Proteins in spontaneously released extracellular vesicles from differentiated human PLB-985 cells, isolated by centrifugation (1 to 301 of 1509)

PLB-985 is a human myeloid leukaemia cell line that becomes neutrophil-like when cultured with dimethylformamide. Vesicles released by these cells without any fungal challenge were collected from the culture supernatant. They were pelleted by differential centrifugation at moderate speed after removing cells and debris.

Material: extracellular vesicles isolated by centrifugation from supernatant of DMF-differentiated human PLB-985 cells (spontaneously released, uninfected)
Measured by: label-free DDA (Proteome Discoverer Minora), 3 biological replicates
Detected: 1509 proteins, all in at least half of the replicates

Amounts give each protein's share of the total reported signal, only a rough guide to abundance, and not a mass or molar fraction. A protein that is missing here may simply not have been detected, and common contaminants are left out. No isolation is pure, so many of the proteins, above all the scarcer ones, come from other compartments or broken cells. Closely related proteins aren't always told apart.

Rank	Gene	Protein name	Share (%)	Known location
1	MPO	Myeloperoxidase	6.5	lysosome
2	MSN	Moesin	4.1	cell membrane and cytoplasm
3	H4C1	Histone H4	4	nucleus and chromosome
4	S100A8	Protein S100-A8	3.1	secreted and cytoplasm
5	S100A9	Protein S100-A9	2	secreted and cytoplasm
6	LCP1	Plastin-2	2	cytoplasm and cytoskeleton
7	GAPDH	Glyceraldehyde-3-phosphate dehydrogenase	1.6	cytoplasm and cytosol
8	ANXA6	Annexin A6	1.4	cytoplasm and melanosome
9	MYH9	Myosin-9	1.4	cytoplasm and cytoskeleton
10	ALDOA	Fructose-bisphosphate aldolase A	1.3	cytoplasm and myofibril
11	ANXA1	Annexin A1	1.3	nucleus and cytoplasm
12	ENO1	Alpha-enolase	1.3	cytoplasm and cell membrane
13	P4HB	Protein disulfide-isomerase	1.2	endoplasmic reticulum and melanosome
14	PLCG2	1-phosphatidylinositol 4,5-bisphosphate phosphodiesterase gamma-2	1.2	membrane raft
15	HSPA8	Heat shock cognate 71 kDa protein	1.2	cytoplasm and melanosome
16	CAT	Catalase	1.1	peroxisome
17	ARHGDIB	Rho GDP-dissociation inhibitor 2	1	cytoplasm and cytosol
18	ITGB2	Integrin beta	0.99	
19	TKT	Transketolase	0.96	
20	HSPD1	60 kDa heat shock protein, mitochondrial	0.88	
21	ANXA5	Annexin A5	0.85	
22	CLIC1	Chloride intracellular channel protein 1	0.84	nucleus and cytoplasm
23	CFL1	Cofilin-1	0.76	nucleus and cytoplasm
24	LDHB	L-lactate dehydrogenase	0.75	
25	H2BC12L	Histone H2B type F-S	0.74	nucleus and chromosome
26	HSPA5	Endoplasmic reticulum chaperone BiP	0.68	endoplasmic reticulum and melanosome
27	PGK1	Phosphoglycerate kinase 1	0.65	cytoplasm and cytosol
28	EEF1A1	Elongation factor 1-alpha 1	0.64	cytoplasm and nucleus
29	CALR	Calreticulin	0.62	endoplasmic reticulum and cytoplasm
30	ANPEP	Aminopeptidase N	0.59	cell membrane
31	ATP1A1	Sodium/potassium-transporting ATPase subunit alpha-1	0.57	cell membrane and basolateral cell membrane
32	LDHA	L-lactate dehydrogenase A chain	0.56	cytoplasm
33	IQGAP1	Ras GTPase-activating-like protein IQGAP1	0.52	cell membrane and nucleus
34	RPS27A	Ubiquitin-40S ribosomal protein S27a	0.52	
35	PTPRC	Receptor-type tyrosine-protein phosphatase C	0.52	cell membrane and membrane raft
36	CORO1A	Coronin-1A	0.51	cytoplasm and cytoskeleton
37	ACTN4	Alpha-actinin-4	0.47	nucleus and cytoplasm
38	HSP90B1	Endoplasmin	0.44	endoplasmic reticulum and sarcoplasmic reticulum lumen
39	GNAI2	Guanine nucleotide-binding protein G(i) subunit alpha-2	0.44	cytoplasm and cytoskeleton
40	H2BC21	Histone H2B type 2-E	0.4	nucleus and chromosome
41	HSP90AA1	Heat shock protein HSP 90-alpha	0.39	nucleus and cytoplasm
42	PGD	6-phosphogluconate dehydrogenase, decarboxylating	0.39	cytoplasm
43	CES1	Liver carboxylesterase 1	0.38	endoplasmic reticulum and cytoplasm
44	PPIA	Peptidyl-prolyl cis-trans isomerase A	0.38	cytoplasm and secreted
45	ANXA11	Annexin A11	0.38	cytoplasm and melanosome
46	TPI1	Triosephosphate isomerase	0.38	cytoplasm
47	MYO1G	Unconventional myosin-Ig	0.37	cell membrane and cell projection
48	HP1BP3	Heterochromatin protein 1-binding protein 3	0.37	nucleus and chromosome
49	PYGL	Glycogen phosphorylase, liver form	0.35	cytoplasm and cytosol
50	PDIA3	Protein disulfide-isomerase A3	0.34	endoplasmic reticulum and melanosome
51	PDCD6IP	Programmed cell death 6-interacting protein	0.33	cytoplasm and cytosol
52	ICAM3	Intercellular adhesion molecule 3	0.33	membrane
53	HSP90AB1	Heat shock protein HSP 90-beta	0.32	cytoplasm and melanosome
54	PTPN6	Tyrosine-protein phosphatase non-receptor type 6	0.32	cytoplasm and nucleus
55	SPN	Leukosialin	0.31	membrane and cell projection
56	RHOG	Rho-related GTP-binding protein RhoG	0.31	cell membrane
57	TLN1	Talin-1	0.3	cell projection and ruffle membrane
58	PFN1	Profilin-1	0.29	cytoplasm and cytoskeleton
59	EZR	Ezrin	0.28	apical cell membrane and cell projection
60	RAC2	Ras-related C3 botulinum toxin substrate 2	0.28	cytoplasm
61	EHD1	EH domain-containing protein 1	0.28	recycling endosome membrane and early endosome membrane
62	GSN	Gelsolin	0.28	cytoplasm and cytoskeleton
63	CCT6A	T-complex protein 1 subunit zeta	0.28	cytoplasm
64	CCT8	T-complex protein 1 subunit theta	0.28	cytoplasm and cytoskeleton
65	H3-2	Histone HIST2H3PS2	0.27	
66	BSG	Basigin	0.26	melanosome and cell membrane
67	SERPINB6	Serpin B6	0.25	cytoplasm
68	CD53	Leukocyte surface antigen CD53	0.25	cell membrane and cell junction
69	ACTR3	Actin-related protein 3	0.25	cytoplasm and cytoskeleton
70	HNRNPM	Heterogeneous nuclear ribonucleoprotein M	0.24	
71	NHERF1	Na(+)/H(+) exchange regulatory cofactor NHE-RF1	0.24	cytoplasm and apical cell membrane
72	CTSD	Cathepsin D	0.24	
73	SHMT2	Serine hydroxymethyltransferase, mitochondrial	0.24	mitochondrion and cytoplasm
74	S100A4	Protein S100-A4	0.24	secreted and nucleus
75	YWHAZ	14-3-3 protein zeta/delta	0.23	cytoplasm and melanosome
76	SLC16A3	Monocarboxylate transporter 4	0.23	cell membrane and basolateral cell membrane
77	CYRIB	CYFIP-related Rac1 interactor B	0.23	membrane and mitochondrion
78	PGAM1	Phosphoglycerate mutase 1	0.23	
79	TALDO1	Transaldolase	0.22	nucleus and cytoplasm
80	G6PD	Glucose-6-phosphate 1-dehydrogenase	0.22	cytoplasm and cytosol
81	GANAB	Neutral alpha-glucosidase AB	0.22	endoplasmic reticulum and Golgi
82	CCT2	T-complex protein 1 subunit beta	0.22	cytoplasm
83	RP2	Protein XRP2	0.22	cell membrane and cell projection
84	GNAQ	Guanine nucleotide-binding protein G(q) subunit alpha	0.21	cell membrane and Golgi
85	FLNA	Filamin-A	0.21	cytoplasm and cell cortex
86	ACTR2	Actin-related protein 2	0.21	cytoplasm and cytoskeleton
87	GPI	Glucose-6-phosphate isomerase	0.21	cytoplasm and secreted
88	FASN	Fatty acid synthase	0.2	cytoplasm and melanosome
89	TAGLN2	Transgelin-2	0.19	
90	COTL1	Coactosin-like protein	0.19	cytoplasm and cytoskeleton
91	SERPINB1	Leukocyte elastase inhibitor	0.19	secreted and cytoplasm
92	ITGAL	Integrin alpha-L	0.19	cell membrane
93	TUBB	Tubulin beta chain	0.19	
94	CCT7	T-complex protein 1 subunit eta	0.19	cytoplasm
95	MACROH2A1	Core histone macro-H2A.1	0.19	nucleus and chromosome
96	VCP	Transitional endoplasmic reticulum ATPase	0.18	cytoplasm and cytosol
97	ARPC3	Actin-related protein 2/3 complex subunit 3	0.18	cytoplasm and cytoskeleton
98	WDR1	WD repeat-containing protein 1	0.18	cytoplasm and cytoskeleton
99	CORO1C	Coronin-1C	0.18	cell membrane and cell projection
100	ARPC2	Actin-related protein 2/3 complex subunit 2	0.18	cytoplasm and cytoskeleton
101	TCP1	T-complex protein 1 subunit alpha	0.18	cytoplasm and cytosol
102	ITGAM	Integrin alpha-M	0.18	cell membrane and membrane raft
103	EEF2	Elongation factor 2	0.18	cytoplasm and nucleus
104	Gamma-glutamylcyclotransferase	Gamma-glutamylcyclotransferase	0.17	
105	TPP2	Tripeptidyl-peptidase 2	0.17	cytoplasm and nucleus
106	ANXA4	Annexin A4	0.17	zymogen granule membrane
107	PRDX1	Peroxiredoxin-1	0.17	cytoplasm and melanosome
108	H2AZ2	Histone H2A.V	0.17	nucleus and chromosome
109	CCT3	T-complex protein 1 subunit gamma	0.16	cytoplasm
110	RPL6	Large ribosomal subunit protein eL6	0.16	cytoplasm and cytosol
111	GSTP1	Glutathione S-transferase P	0.16	cytoplasm and mitochondrion
112	PPIB	Peptidyl-prolyl cis-trans isomerase B	0.16	virion and endoplasmic reticulum
113	ACLY	ATP-citrate synthase	0.16	cytoplasm and cytosol
114	ITGB1	Fibronectin receptor subunit beta	0.15	
115	ARPC1B	Actin-related protein 2/3 complex subunit 1B	0.15	cytoplasm and cytoskeleton
116	CAPZB	F-actin-capping protein subunit beta	0.15	cytoplasm and cytoskeleton
117	MDH1	Malate dehydrogenase, cytoplasmic	0.15	cytoplasm and cytosol
118	RPS4X	Small ribosomal subunit protein eS4, X isoform	0.15	cytoplasm and nucleus
119	RHOA	Transforming protein RhoA	0.15	cell membrane and cytoplasm
120	ADGRE5	Adhesion G protein-coupled receptor E5	0.15	cell membrane and secreted
121	CCT5	T-complex protein 1 subunit epsilon	0.14	cytoplasm and cytoskeleton
122	HSPA9	Stress-70 protein, mitochondrial	0.14	
123	ARPC4	Actin-related protein 2/3 complex subunit 4	0.14	cytoplasm and cytoskeleton
124	TPM3	Tropomyosin alpha-3 chain	0.14	cytoplasm and cytoskeleton
125	CANX	Calnexin	0.14	endoplasmic reticulum and mitochondrion
126	CLTC	Clathrin heavy chain	0.14	
127	FERMT3	Fermitin family homolog 3	0.14	cell projection and podosome
128	AHCY	Adenosylhomocysteinase	0.14	cytoplasm and melanosome
129	FCAR	Immunoglobulin alpha Fc receptor	0.14	
130	LAMP1	Lysosome-associated membrane glycoprotein 1	0.13	lysosome and endosome membrane
131	EPRS1	Bifunctional glutamate/proline--tRNA ligase	0.13	cytoplasm and cytosol
132	CD47	Leukocyte surface antigen CD47	0.13	cell membrane
133	STOM	Stomatin	0.13	cell membrane and cytoplasm
134	EPB41L3	Band 4.1-like protein 3	0.13	cytoplasm and cytoskeleton
135	PDCD6	Programmed cell death protein 6	0.13	endoplasmic reticulum and cytoplasmic vesicle
136	GNB1	Guanine nucleotide-binding protein G(I)/G(S)/G(T) subunit beta-1	0.12	
137	PSMA1	Proteasome subunit alpha type-1	0.12	cytoplasm and nucleus
138	RPL7	Large ribosomal subunit protein uL30	0.12	cytoplasm
139	RAN	GTP-binding nuclear protein Ran	0.12	
140	FTL	Ferritin light chain	0.12	cytoplasmic vesicle and autophagosome
141	CCT4	T-complex protein 1 subunit delta	0.12	cytoplasm and melanosome
142	GNAS	Guanine nucleotide-binding protein G(s) subunit alpha isoforms XLas	0.12	cell membrane and apical cell membrane
143	UGP2	UTP--glucose-1-phosphate uridylyltransferase	0.12	
144	GNG5	Guanine nucleotide-binding protein G(I)/G(S)/G(O) subunit gamma-5	0.12	cell membrane
145	RPS9	Small ribosomal subunit protein uS4	0.12	cytoplasm and nucleus
146	PNP	Purine nucleoside phosphorylase	0.12	cytoplasm
147	EEF1G	Elongation factor 1-gamma	0.12	
148	HSPE1	10 kDa heat shock protein, mitochondrial	0.12	mitochondrion
149	RPS16	40S ribosomal protein S16	0.11	
150	AK2	Adenylate kinase 2, mitochondrial	0.11	mitochondrion
151	RPS3	Small ribosomal subunit protein uS3	0.11	cytoplasm and nucleus
152	ATP1B3	Sodium/potassium-transporting ATPase subunit beta-3	0.11	apical cell membrane and basolateral cell membrane
153	YWHAE	14-3-3 protein epsilon	0.11	nucleus and cytoplasm
154	CAB39	Calcium-binding protein 39	0.11	cytoplasm
155	PSMA7	Proteasome subunit alpha type-7	0.11	cytoplasm and nucleus
156	NPM1	Nucleophosmin	0.11	
157	CYBB	NADPH oxidase 2	0.11	cell membrane
158	YWHAG	14-3-3 protein gamma	0.11	cytoplasm and cytosol
159	MDH2	Malate dehydrogenase, mitochondrial	0.11	mitochondrion
160	LMNA	Prelamin-A/C	0.11	nucleus and nucleoplasm
161	ADAM10	Disintegrin and metalloproteinase domain-containing protein 10	0.1	cell membrane and Golgi
162	ATP5F1B	ATP synthase F(1) complex subunit beta, mitochondrial	0.1	mitochondrion
163	RPL7A	Large ribosomal subunit protein eL8	0.1	cytoplasm
164	RPL4	Large ribosomal subunit protein uL4	0.1	cytoplasm
165	STK10	Serine/threonine-protein kinase 10	0.1	cell membrane
166	CYBA	Cytochrome b-245 light chain	0.1	cell membrane
167	ALDOC	Fructose-bisphosphate aldolase C	0.098	
168	MYL6	Myosin light polypeptide 6	0.098	
169	ACTN1	Alpha-actinin-1	0.098	cytoplasm and cytoskeleton
170	NCKAP1L	Nck-associated protein 1-like	0.098	cell membrane and cytoplasm
171	RPL8	Large ribosomal subunit protein uL2	0.098	cytoplasm
172	CAPZA1	F-actin-capping protein subunit alpha-1	0.097	cytoplasm and cytoskeleton
173	RPS2	Small ribosomal subunit protein uS5	0.095	cytoplasm and nucleus
174	SLC3A2	4F2 cell-surface antigen heavy chain	0.095	
175	APEH	Acylamino-acid-releasing enzyme	0.095	cytoplasm
176	RPL10A	Large ribosomal subunit protein uL1	0.094	cytoplasm
177	HNRNPU	Heterogeneous nuclear ribonucleoprotein U	0.094	nucleus and chromosome
178	UBA1	Ubiquitin-like modifier-activating enzyme 1	0.091	cytoplasm and mitochondrion
179	NAMPT	Nicotinamide phosphoribosyltransferase	0.091	nucleus and cytoplasm
180	ATP5F1A	ATP synthase F(1) complex subunit alpha, mitochondrial	0.091	mitochondrion and cell membrane
181	PSMB1	Proteasome subunit beta type-1	0.09	cytoplasm and nucleus
182	CDC42	Cell division control protein 42 homolog	0.09	cell membrane and cytoplasm
183	FDPS	Farnesyl pyrophosphate synthase	0.09	cytoplasm
184	PSMB8	Proteasome subunit beta type-8	0.089	cytoplasm and nucleus
185	PSMA5	Proteasome subunit alpha type-5	0.089	cytoplasm and nucleus
186	RPS3A	Small ribosomal subunit protein eS1	0.086	cytoplasm and nucleus
187	ACTB	Actin, cytoplasmic 1	0.085	
188	PARK7	Parkinson disease protein 7	0.085	cell membrane and cytoplasm
189	PSMA4	Proteasome subunit alpha type-4	0.085	cytoplasm and nucleus
190	LYZ	Lysozyme C	0.084	secreted
191	YWHAB	14-3-3 protein beta/alpha	0.084	cytoplasm and melanosome
192	MYO1F	Unconventional myosin-If	0.084	
193	ARF3	ADP-ribosylation factor 3	0.083	Golgi and cytoplasm
194	H2AC21	Histone H2A type 2-B	0.083	nucleus and chromosome
195	VCL	Vinculin	0.082	cell membrane and cell junction
196	S100A11	Protein S100-A11	0.082	cytoplasm and nucleus
197	GNA13	Guanine nucleotide-binding protein subunit alpha-13	0.081	cell membrane and melanosome
198	GSTO1	Glutathione S-transferase omega-1	0.081	cytoplasm and cytosol
199	HNRNPA2B1	Heterogeneous nuclear ribonucleoproteins A2/B1	0.081	
200	GGT1	Glutathione hydrolase 1 proenzyme	0.081	cell membrane
201	GLIPR2	Golgi-associated plant pathogenesis-related protein 1	0.08	Golgi
202	RAB11B	Ras-related protein Rab-11B	0.079	recycling endosome membrane and cytoplasmic vesicle
203	RPLP0	Large ribosomal subunit protein uL10	0.079	nucleus and cytoplasm
204	CD101	Immunoglobulin superfamily member 2	0.078	membrane
205	PDIA4	Protein disulfide-isomerase A4	0.077	endoplasmic reticulum and melanosome
206	PACSIN2	Protein kinase C and casein kinase substrate in neurons protein 2	0.077	cytoplasm and cytoskeleton
207	RAB10	Ras-related protein Rab-10	0.076	cytoplasmic vesicle membrane and Golgi
208	RAB7A	Ras-related protein Rab-7a	0.076	cytoplasmic vesicle and phagosome membrane
209	TUBB4B	Tubulin beta-4B chain	0.076	cytoplasm and cytoskeleton
210	PDIA6	Protein disulfide-isomerase A6	0.075	endoplasmic reticulum and cell membrane
211	RPS25	Small ribosomal subunit protein eS25	0.075	cytoplasm
212	VAMP8	Vesicle-associated membrane protein 8	0.075	lysosome and early endosome membrane
213	MYL12B	Myosin regulatory light chain 12B	0.074	
214	MNDA	Myeloid cell nuclear differentiation antigen	0.073	nucleus and cytoplasm
215	PSMA6	Proteasome subunit alpha type-6	0.071	cytoplasm and nucleus
216	ARHGDIA	Rho GDP-dissociation inhibitor 1	0.071	cytoplasm
217	OLA1	Obg-like ATPase 1	0.071	cytoplasm and nucleus
218	NCL	Nucleolin	0.071	nucleus and nucleolus
219	RDX	Radixin	0.069	
220	RAB27A	Ras-related protein Rab-27A	0.069	membrane and melanosome
221	YWHAH	14-3-3 protein eta	0.069	
222	PAICS	Bifunctional phosphoribosylaminoimidazole carboxylase/phosphoribosylaminoimidazole succinocarboxamide synthetase	0.069	
223	RPL18	60S ribosomal protein L18	0.068	
224	ANXA7	Annexin A7	0.067	
225	DARS1	Aspartate--tRNA ligase, cytoplasmic	0.067	cytoplasm and cytosol
226	RPS8	Small ribosomal subunit protein eS8	0.066	cytoplasm and membrane
227	RACGAP1	Rac GTPase-activating protein 1	0.066	nucleus and cytoplasm
228	H1-2	Histone H1.2	0.066	nucleus and chromosome
229	PEBP1	Phosphatidylethanolamine-binding protein 1	0.066	cytoplasm
230	RPL13A	Large ribosomal subunit protein uL13	0.065	cytoplasm
231	SET	Protein SET	0.064	cytoplasm and cytosol
232	RPL15	Large ribosomal subunit protein eL15	0.064	cytoplasm
233	HSPA4	Heat shock 70 kDa protein 4	0.063	cytoplasm
234	CD59	CD59 glycoprotein	0.063	
235	RPL27	Large ribosomal subunit protein eL27	0.062	cytoplasm and cytosol
236	ATP6V1A	V-type proton ATPase catalytic subunit A	0.061	cytoplasm and cytosol
237	TARS1	Threonine--tRNA ligase 1, cytoplasmic	0.061	cytoplasm
238	PSMB4	Proteasome subunit beta type-4	0.061	cytoplasm and nucleus
239	RPS11	Small ribosomal subunit protein uS17	0.061	cytoplasm and nucleus
240	ESD	S-formylglutathione hydrolase	0.06	
241	RPS18	Small ribosomal subunit protein uS13	0.059	cytoplasm
242	CTSG	Cathepsin G	0.059	cell membrane and cytoplasmic granule
243	ATP2B4	Plasma membrane calcium-transporting ATPase 4	0.059	cell membrane and cell projection
244	GNAI3	Guanine nucleotide-binding protein G(i) subunit alpha-3	0.058	cytoplasm and cell membrane
245	RPN1	Dolichyl-diphosphooligosaccharide--protein glycosyltransferase subunit 1	0.057	endoplasmic reticulum and melanosome
246	NSF	Vesicle-fusing ATPase	0.057	cytoplasm
247	RPL13	Large ribosomal subunit protein eL13	0.057	cytoplasm
248	PRDX6	Peroxiredoxin-6	0.057	cytoplasm and lysosome
249	PTPRJ	Receptor-type tyrosine-protein phosphatase eta	0.057	cell membrane and cell projection
250	DIAPH1	Protein diaphanous homolog 1	0.056	cell membrane and cell projection
251	PSMA3	Proteasome subunit alpha type-3	0.056	cytoplasm and nucleus
252	ACSL4	Long-chain-fatty-acid--CoA ligase 4	0.056	mitochondrion and peroxisome
253	HNRNPA1	Helix-destabilizing protein	0.055	
254	IMPDH2	Inosine-5'-monophosphate dehydrogenase 2	0.055	
255	PA2G4	Proliferation-associated protein 2G4	0.055	cytoplasm and nucleus
256	STIP1	Stress-induced-phosphoprotein 1	0.055	cytoplasm and nucleus
257	TOP1	DNA topoisomerase 1	0.055	nucleus and nucleolus
258	IARS1	Isoleucyl-tRNA synthetase	0.055	
259	DIP2B	Disco-interacting protein 2 homolog B	0.054	cell projection and dendrite
260	SLC1A5	Neutral amino acid transporter B(0)	0.054	cell membrane and melanosome
261	HVCN1	Voltage-gated hydrogen channel 1	0.053	cell membrane and apical cell membrane
262	PRC1	Protein regulator of cytokinesis 1	0.053	nucleus and cytoplasm
263	GRK6	G protein-coupled receptor kinase 6	0.053	membrane
264	RPL3	Large ribosomal subunit protein uL3	0.053	nucleus and nucleolus
265	YWHAQ	14-3-3 protein theta	0.053	cytoplasm
266	KPNB1	Importin subunit beta-1	0.053	cytoplasm and nucleus
267	RPL35A	Large ribosomal subunit protein eL33	0.052	cytoplasm
268	MAN2B1	Lysosomal alpha-mannosidase	0.051	lysosome
269	LTA4H	Leukotriene A-4 hydrolase	0.051	cytoplasm
270	GNPDA1	Glucosamine-6-phosphate deaminase 1	0.051	cytoplasm
271	DNAJA2	DnaJ homolog subfamily A member 2	0.05	membrane
272	NCF1	Neutrophil cytosol factor 1	0.05	cytoplasm and cytosol
273	NME1-NME2	Nucleoside diphosphate kinase	0.05	
274	ITGA6	Integrin alpha-6	0.05	cell membrane
275	CNP	2',3'-cyclic-nucleotide 3'-phosphodiesterase	0.05	membrane and melanosome
276	ERP29	Endoplasmic reticulum resident protein 29	0.05	endoplasmic reticulum and melanosome
277	CIT	Citron Rho-interacting kinase	0.049	cytoplasm
278	ARPC5	Actin-related protein 2/3 complex subunit 5	0.048	cytoplasm and cytoskeleton
279	CTSZ	Cathepsin Z	0.048	lysosome
280	CAPG	Macrophage-capping protein	0.048	nucleus and cytoplasm
281	RPL27A	60S ribosomal protein L27a	0.048	
282	SLC2A3	Solute carrier family 2, facilitated glucose transporter member 3	0.048	cell membrane and perikaryon
283	F11R	Junctional adhesion molecule A	0.048	cell junction and tight junction
284	HLA-A	HLA class I histocompatibility antigen, A alpha chain	0.047	cell membrane and endoplasmic reticulum
285	NCF4	Neutrophil cytosol factor 4	0.047	cytoplasm and cytosol
286	ITGA5	Integrin alpha-5	0.046	cell membrane and cell junction
287	LAP3	Cytosol aminopeptidase	0.046	cytoplasm
288	HNRNPC	Heterogeneous nuclear ribonucleoproteins C1/C2	0.046	
289	RAP1A	Ras-related protein Rap-1A	0.046	cell membrane and cytoplasm
290	RAC1	Ras-related C3 botulinum toxin substrate 1	0.045	cell membrane and melanosome
291	SMPDL3B	Acid sphingomyelinase-like phosphodiesterase 3b	0.045	secreted and cell membrane
292	CR1	Complement receptor type 1	0.045	
293	ATIC	Bifunctional purine biosynthesis protein ATIC	0.045	cytoplasm and cytosol
294	C5AR1	C5a anaphylatoxin chemotactic receptor 1	0.044	cell membrane and cytoplasmic vesicle
295	RACK1	Small ribosomal subunit protein RACK1	0.044	cell membrane and cytoplasm
296	FCER1G	High affinity immunoglobulin epsilon receptor subunit gamma	0.044	cell membrane
297	DHX9	ATP-dependent RNA helicase A	0.044	nucleus and nucleoplasm
298	XRCC6	X-ray repair cross-complementing protein 6	0.044	nucleus and chromosome
299	FKBP1A	Peptidyl-prolyl cis-trans isomerase FKBP1A	0.044	cytoplasm and cytosol
300	HADH	Hydroxyacyl-coenzyme A dehydrogenase, mitochondrial	0.043	mitochondrion
301	RPS13	Small ribosomal subunit protein uS15	0.043	cytoplasm and nucleus

Neutrophil granule and leukocyte proteins lead the list, including myeloperoxidase, the calprotectin subunits S100-A8 and S100-A9, catalase, plastin-2, integrin beta-2 and the phosphatase CD45 (PTPRC). Cytoskeletal proteins and glycolytic enzymes are also prominent, consistent with a fairly crude vesicle pellet.